# Escherichia coli ais – Lipopolysaccharide core heptose(II)-phosphate phosphatase

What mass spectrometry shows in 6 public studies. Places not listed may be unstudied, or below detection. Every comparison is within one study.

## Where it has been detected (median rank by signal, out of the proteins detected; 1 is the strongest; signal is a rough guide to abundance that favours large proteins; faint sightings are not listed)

• cultured cells (Escherichia coli with Piromyces finnis)  no. 420 of 1600 (1 study)
• biofilm  no. 1500 of 2500 (1 study)

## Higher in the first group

• fur deletion vs wild type, anaerobic growth, in uropathogenic Escherichia coli CFT073 cells grown in MOPS glucose minimal medium: 1.5× (n=3)
• fur ryhB double deletion vs wild type, anaerobic growth, in uropathogenic Escherichia coli CFT073 cells grown in MOPS glucose minimal medium: 1.9× (n=3)
• fur deletion vs wild type, anaerobic growth, in Escherichia coli K-12 MG1655 cells grown in MOPS glucose minimal medium: 2.2× (n=3)
• fur ryhB double deletion vs wild type, anaerobic growth, in Escherichia coli K-12 MG1655 cells grown in MOPS glucose minimal medium: 2.1× (n=3)
• cystobactamid-resistant mutant vs wild type, in Escherichia coli clinical isolate 2 cultured to early stationary phase: 2.2× (n=4)
• Resc4 expression vs natural metC expression, in soluble fraction of E. coli delta metC cells grown in minimal medium to stationary phase: quantified only in Resc4 soluble (n=3)

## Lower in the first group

• TMN vs water control, in biofilms of Escherichia coli strain Ec223: 2× (n=4)
• TMN vs water control, in biofilms of Escherichia coli strain Ec775: 1.6× (n=4)
• aerobic vs anaerobic growth, wild type, in Escherichia coli K-12 MG1655 cells grown in MOPS glucose minimal medium: 2× (n=3)
• cystobactamid-resistant mutant vs wild type, in Escherichia coli clinical isolate 3 cultured to early stationary phase: 1.6× (n=4)
• stationary phase (22 h) vs exponential phase (3 h), in Escherichia coli BLR(DE3) cells grown in Luria Bertani broth: 4.3× (n=5)